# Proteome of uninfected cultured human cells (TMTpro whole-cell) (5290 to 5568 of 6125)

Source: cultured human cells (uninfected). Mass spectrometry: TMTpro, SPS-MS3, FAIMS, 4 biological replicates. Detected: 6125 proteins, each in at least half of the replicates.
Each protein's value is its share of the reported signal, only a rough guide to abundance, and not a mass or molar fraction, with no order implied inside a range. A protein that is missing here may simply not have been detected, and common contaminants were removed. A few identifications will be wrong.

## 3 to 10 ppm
* Protein AAR2 homolog (AAR2)
* ATP-binding cassette sub-family C member 10 (ABCC10)
* ATP-binding cassette sub-family C member 5 (ABCC5)
* (Lyso)-N-acylphosphatidylethanolamine lipase (ABHD4)
* Acylphosphatase-2 (ACYP2)
* Disintegrin and metalloproteinase domain-containing protein 12 (ADAM12)
* Adenylate cyclase type 3 (ADCY3)
* Alpha-ketoglutarate-dependent dioxygenase alkB homolog 7, mitochondrial (ALKBH7)
* APC membrane recruitment protein 1 (AMER1)
* Anaphase-promoting complex subunit 16 (ANAPC16)
* Ankyrin repeat and MYND domain-containing protein 2 (ANKMY2)
* AP-1 complex subunit gamma-like 2 (AP1G2)
* Rho GTPase-activating protein 18 (ARHGAP18)
* Rho guanine nucleotide exchange factor 39 (ARHGEF39)
* AT-rich interactive domain-containing protein 3A (ARID3A)
* PRA1 family protein 3 (ARL6IP5)
* ADP-ribosylation factor-like protein 6-interacting protein 6 (ARL6IP6)
* Beta-arrestin-1 (ARRB1/ARRB2)
* Arf-GAP with SH3 domain, ANK repeat and PH domain-containing protein 1 (ASAP1)
* Arginyl-tRNA--protein transferase 1 (ATE1)
* Renin receptor (ATP6AP2)
* Attractin (ATRN)
* Ataxin-7-like protein 2 (ATXN7L2)
* Axin-1 (AXIN1)
* Beta-1,3-glucosyltransferase (B3GLCT)
* B-cell CLL/lymphoma 9 protein (BCL9)
* B-cell CLL/lymphoma 9-like protein (BCL9L)
* Transcription factor TFIIIB component B'' homolog (BDP1)
* Golgin-45 (BLZF1)
* Transcription factor IIIB 50 kDa subunit (BRF2)
* UPF0598 protein C8orf82 (C8orf82)
* CDK2-associated and cullin domain-containing protein 1 (CACUL1)
* Caspase-8 (CASP8)
* Carbonyl reductase [NADPH] 3 (CBR3)
* Protein chibby homolog 1 (CBY1)
* Coiled-coil and C2 domain-containing protein 2A (CC2D2A)
* Coiled-coil domain-containing protein 14 (CCDC14)
* CCN family member 2 (CCN2)
* Centrosomal protein of 152 kDa (CEP152)
* Centrosomal protein of 164 kDa (CEP164)
* Choline/ethanolaminephosphotransferase 1 (CEPT1)
* Cilia- and flagella-associated protein 97 (CFAP97)
* Coiled-coil-helix-coiled-coil-helix domain-containing protein 10, mitochondrial (CHCHD10)
* Coiled-coil-helix-coiled-coil-helix domain-containing protein 7 (CHCHD7)
* Chloride intracellular channel protein 3 (CLIC3)
* CCR4-NOT transcription complex subunit 10 (CNOT10)
* Collagen alpha-1(VIII) chain (COL8A1)
* E3 ubiquitin-protein ligase COP1 (COP1)
* CREB-regulated transcription coactivator 2 (CRTC2)
* Centrosome and spindle pole-associated protein 1 (CSPP1)
* Cathepsin S (CTSS)
* Cullin-5 (CUL5)
* Copper homeostasis protein cutC homolog (CUTC)
* Disabled homolog 2-interacting protein (DAB2IP)
* Diacylglycerol lipase-beta (DAGLB)
* DDB1- and CUL4-associated factor 12 (DCAF12)
* ATP-dependent DNA helicase DDX11 (DDX11/DDX12P)
* Protein DGCR6 (DGCR6/DGCR6L)
* Protein dispatched homolog 1 (DISP1)
* Disks large homolog 3 (DLG3)
* DnaJ homolog subfamily C member 14 (DNAJC14)
* Dedicator of cytokinesis protein 5 (DOCK5)
* 2-(3-amino-3-carboxypropyl)histidine synthase subunit 2 (DPH2)
* Dual specificity protein phosphatase 23 (DUSP23)
* Decapping and exoribonuclease protein (DXO)
* Transcription factor E2F3 (E2F3/E2F2)
* Erythroid differentiation-related factor 1 (EDRF1)
* Epidermal growth factor-like protein 7 (EGFL7)
* EARP and GARP complex-interacting protein 1 (EIPR1)
* Engulfment and cell motility protein 2 (ELMO2)
* ELMO domain-containing protein 2 (ELMOD2)
* Transcription elongation factor 1 homolog (ELOF1)
* Mitochondrial enolase superfamily member 1 (ENOSF1)
* Ectonucleoside triphosphate diphosphohydrolase 4 (ENTPD4)
* Elongin BC and Polycomb repressive complex 2-associated protein (EPOP)
* DNA excision repair protein ERCC-1 (ERCC1)
* DNA repair endonuclease XPF (ERCC4)
* Ecotropic viral integration site 5 protein homolog (EVI5)
* Exostosin-1 (EXT1)
* Protein FAM117B (FAM117B)
* Constitutive coactivator of PPAR-gamma-like protein 2 (FAM120C)
* Protein FAM241B (FAM241B)
* E3 ubiquitin-protein ligase FANCL (FANCL)
* Protocadherin Fat 4 (FAT4)
* Filamin-binding LIM protein 1 (FBLIM1)
* Probable fibrosin-1 (FBRS)
* Four and a half LIM domains protein 3 (FHL3)
* Formin-like protein 2 (FMNL2)
* tRNA (cytidine(32)/guanosine(34)-2'-O)-methyltransferase (FTSJ1)
* Plasma alpha-L-fucosidase (FUCA2)
* Galanin peptides (GAL)
* Growth/differentiation factor 15 (GDF15)
* Golgi-associated plant pathogenesis-related protein 1 (GLIPR2)
* Glycosyltransferase 8 domain-containing protein 1 (GLT8D1)
* GPI-anchor transamidase component GPAA1 (GPAA1)
* Glutathione S-transferase C-terminal domain-containing protein (GSTCD)
* Histone H2AX (H2AX)
* HAUS augmin-like complex subunit 7 (HAUS7)
* Protein deacetylase HDAC6 (HDAC6)
* Homocysteine-responsive endoplasmic reticulum-resident ubiquitin-like domain member 1 protein (HERPUD1)
* Transcription factor HES-1 (HES1)
* Homer protein homolog 1 (HOMER1)
* Homeobox protein Hox-C13 (HOXC13/HOXA13)
* Inhibitor of Bruton tyrosine kinase (IBTK)
* Interferon-induced protein with tetratricopeptide repeats 5 (IFIT5)
* Interferon-induced transmembrane protein 3 (IFITM3)
* Intraflagellar transport protein 81 homolog (IFT81)
* Mitochondrial inner membrane protease subunit 2 (IMMP2L)
* Inhibitor of growth protein 1 (ING1)
* Inhibitor of growth protein 4 (ING4)
* Insulin receptor (INSR)
* Interleukin-1 receptor-associated kinase-like 2 (IRAK2)
* Insulin receptor substrate 2 (IRS2)
* Protein Jade-3 (JADE3)
* Histone acetyltransferase KAT6B (KAT6B)
* Lysine-specific demethylase 3A (KDM3A)
* Lysine-specific demethylase 6A (KDM6A)
* 3-ketodihydrosphingosine reductase (KDSR)
* Kinesin-like protein KIF20B (KIF20B)
* Krueppel-like factor 12 (KLF12)
* Kelch domain-containing protein 4 (KLHDC4)
* Lethal(3)malignant brain tumor-like protein 2 (L3MBTL2)
* EKC/KEOPS complex subunit LAGE3 (LAGE3)
* Low-density lipoprotein receptor (LDLR)
* Lipoyl synthase, mitochondrial (LIAS)
* LIM domain-containing protein 1 (LIMD1)
* Lipase maturation factor 2 (LMF2)
* Acyl-CoA:lysophosphatidylglycerol acyltransferase 1 (LPGAT1)
* Low-density lipoprotein receptor-related protein 6 (LRP6)
* Lysophospholipase-like protein 1 (LYPLAL1)
* Endoplasmic reticulum mannosyl-oligosaccharide 1,2-alpha-mannosidase (MAN1B1)
* Mitogen-activated protein kinase 7 (MAPK7)
* E3 ubiquitin-protein ligase MARCHF7 (MARCHF7)
* Matrilin-2 (MATN2)
* MAU2 chromatid cohesion factor homolog (MAU2)
* Mediator of RNA polymerase II transcription subunit 30 (MED30)
* Hepatocyte growth factor receptor (MET)
* Calcium uptake protein 2, mitochondrial (MICU2)
* Max-like protein X (MLX)
* Cobalamin trafficking protein CblD (MMADHC)
* Vacuolar fusion protein MON1 homolog B (MON1B)
* Protein MON2 homolog (MON2)
* Microtubule cross-linking factor 2 (MTCL2)
* Mitochondrial nucleoid-associated protein 1 (MTNAP1)
* Serine/threonine-protein kinase mTOR (MTOR)
* Methionine synthase reductase (MTRR)
* NEDD4-binding protein 2 (N4BP2)
* NAD kinase (NADK)
* NEDD8-activating enzyme E1 regulatory subunit (NAE1)
* Nuclear prelamin A recognition factor (NARF)
* N-acetylaspartate synthetase (NAT8L)
* Neuron navigator 1 (NAV1)
* NADH dehydrogenase [ubiquinone] 1 subunit C2 (NDUFC2/NDUFC2-KCTD14)
* Nectin-2 (NECTIN2)
* Endonuclease 8-like 2 (NEIL2)
* Endoplasmic reticulum membrane sensor NFE2L1 (NFE2L1)
* Uncharacterized protein NKAPD1 (NKAPD1)
* Nuclear receptor subfamily 2 group F member 6 (NR2F6)
* Non-structural maintenance of chromosomes element 4 homolog A (NSMCE4A)
* Polyadenylate-binding protein 4-like (PABPC4L)
* Serine/threonine-protein kinase PAK 4 (PAK4)
* Partitioning defective 6 homolog beta (PARD6B)
* Protein mono-ADP-ribosyltransferase PARP4 (PARP4)
* Probable proline--tRNA ligase, mitochondrial (PARS2)
* InaD-like protein (PATJ)
* PDZ and LIM domain protein 3 (PDLIM3)
* Phosphatase and actin regulator 2 (PHACTR2)
* Phosphorylase b kinase regulatory subunit beta (PHKB)
* Phosphatidylinositol N-acetylglucosaminyltransferase subunit A (PIGA)
* GPI ethanolamine phosphate transferase 2, catalytic subunit (PIGG)
* 1-phosphatidylinositol 3-phosphate 5-kinase (PIKFYVE)
* Membrane-associated tyrosine- and threonine-specific cdc2-inhibitory kinase (PKMYT1)
* Pleckstrin homology domain-containing family G member 2 (PLEKHG2)
* Pyridoxal phosphate homeostasis protein (PLPBP)
* Phosphopantothenate--cysteine ligase (PPCS)
* Protein phosphatase 1 regulatory subunit 21 (PPP1R21)
* Lysosomal thioesterase PPT2 (PPT2)
* PR domain zinc finger protein 10 (PRDM10)
* cAMP-dependent protein kinase type I-beta regulatory subunit (PRKAR1B)
* Serine/threonine-protein kinase D2 (PRKD2)
* Pentatricopeptide repeat-containing protein 2, mitochondrial (PTCD2)
* Glutaminyl-peptide cyclotransferase-like protein (QPCTL)
* Ras-related protein Rab-12 (RAB12)
* Ras-related protein Rab-24 (RAB24)
* Ras GTPase-activating protein nGAP (RASAL2)
* Ras association domain-containing protein 1 (RASSF1)
* Ras association domain-containing protein 8 (RASSF8)
* Retinol dehydrogenase 10 (RDH10)
* Retinol dehydrogenase 14 (RDH14)
* E3 ubiquitin-protein ligase RFWD3 (RFWD3)
* DNA-binding protein RFX7 (RFX7)
* Regulatory factor X-associated protein (RFXAP)
* RecQ-mediated genome instability protein 2 (RMI2)
* Protein fantom (RPGRIP1L)
* Reticulon-4 receptor (RTN4R)
* Runt-related transcription factor 1 (RUNX1)
* Methanethiol oxidase (SELENBP1)
* Histone-lysine N-methyltransferase SETD1B (SETD1B)
* Histone-lysine N-methyltransferase SETD5 (SETD5)
* Vesicle transport protein SFT2C (SFT2D3)
* Sideroflexin-2 (SFXN2)
* SH2 domain-containing adapter protein B (SHB)
* SH3KBP1-binding protein 1 (SHKBP1)
* Sigma non-opioid intracellular receptor 1 (SIGMAR1)
* Serine/threonine-protein kinase SIK3 (SIK3)
* Mitochondrial glutathione transporter SLC25A40 (SLC25A40)
* Solute carrier family 26 member 6 (SLC26A6)
* Long-chain fatty acid transport protein 3 (SLC27A3)
* Zinc transporter ZIP6 (SLC39A6)
* SMC5-SMC6 complex localization factor protein 2 (SLF2)
* Histone-lysine N-methyltransferase SMYD1 (SMYD1)
* N-lysine methyltransferase SMYD2 (SMYD2)
* Snurportin-1 (SNUPN)
* Sorting nexin-14 (SNX14)
* Sortilin (SORT1)
* Transcription factor Sp3 (SP3)
* Spindlin interactor and repressor of chromatin-binding protein (SPINDOC)
* Syntaxin-3 (STX3)
* Sulfite oxidase, mitochondrial (SUOX)
* Synaptojanin-2 (SYNJ2)
* Serine/threonine-protein kinase TAO3 (TAOK3)
* tRNA (32-2'-O)-methyltransferase regulator THADA (THADA)
* Peroxynitrite isomerase THAP4 (THAP4)
* Treslin (TICRR)
* Mitochondrial import inner membrane translocase subunit Tim21 (TIMM21)
* Metalloproteinase inhibitor 1 (TIMP1)
* Serine/threonine-protein kinase tousled-like 1 (TLK1)
* Tolloid-like protein 1 (TLL1)
* Tonsoku-like protein (TONSL)
* Trafficking protein particle complex subunit 6B (TRAPPC6B)
* Three-prime repair exonuclease 1 (TREX1)
* Tripartite motif-containing protein 44 (TRIM44)
* Tetratricopeptide repeat protein 13 (TTC13)
* TELO2-interacting protein 1 homolog (TTI1)
* Titin (TTN)
* Tubulin beta-1 chain (TUBB1)
* Gamma-tubulin complex component 4 (TUBGCP4)
* Tubby-related protein 3 (TULP3)
* Thioredoxin-like protein 4B (TXNL4B)
* Polyubiquitin-C (UBC/UBB)
* Ubiquitin-protein ligase E3A (UBE3A)
* UBX domain-containing protein 8 (UBXN8)
* UL16-binding protein 3 (ULBP3)
* Ubiquinol-cytochrome c reductase complex assembly factor 1 (UQCC1)
* Ubiquitin carboxyl-terminal hydrolase 24 (USP24)
* Ubiquitin carboxyl-terminal hydrolase 34 (USP34)
* Ubiquitin carboxyl-terminal hydrolase 42 (USP42)
* UDP-glucuronic acid decarboxylase 1 (UXS1)
* Vacuolar protein sorting-associated protein 11 homolog (VPS11)
* WD repeat and FYVE domain-containing protein 1 (WDFY1)
* WD repeat-containing protein 11 (WDR11)
* WD repeat-containing protein 81 (WDR81)
* WD repeat-containing protein 91 (WDR91)
* Protein Wnt-10b (WNT10B)
* E3 ubiquitin-protein ligase XIAP (XIAP)
* E3 SUMO-protein ligase ZBED1 (ZBED1)
* Zinc finger C2HC domain-containing protein 1A (ZC2HC1A)
* Zinc finger CCHC domain-containing protein 3 (ZCCHC3)
* AN1-type zinc finger protein 1 (ZFAND1)
* Zinc fingers and homeoboxes protein 2 (ZHX2)
* Zinc finger protein with KRAB and SCAN domains 4 (ZKSCAN4)
* Zinc finger protein 219 (ZNF219)
* Zinc finger protein 22 (ZNF22)
* Zinc finger protein 292 (ZNF292)
* Zinc finger protein 33B (ZNF33B/ZNF33A)
* Zinc finger protein 35 (ZNF35)
* Zinc finger protein 354A (ZNF354A)
* Zinc finger protein 362 (ZNF362)
* Zinc finger protein 48 (ZNF48)
* Zinc finger protein 485 (ZNF485)
* Zinc finger protein 526 (ZNF526)
* Zinc finger protein 580 (ZNF580)
* Zinc finger protein 616 (ZNF616)
* Zinc finger protein 668 (ZNF668)
* Zinc finger protein 670 (ZNF670)
* Zinc finger protein 672 (ZNF672)
* Zinc finger protein 827 (ZNF827)
* Zinc finger protein 865 (ZNF865)
* U2 small nuclear ribonucleoprotein auxiliary factor 35 kDa subunit-related protein 2 (ZRSR2/ZRSR2P1)